## Fructose 2,6-bisphosphate

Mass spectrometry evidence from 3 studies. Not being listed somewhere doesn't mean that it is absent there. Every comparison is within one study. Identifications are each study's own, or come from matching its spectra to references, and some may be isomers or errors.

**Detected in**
kidney cortex (Mus musculus) — 1 study
liver (Mus musculus) — 1 study
podocytes (Mus musculus) — 1 study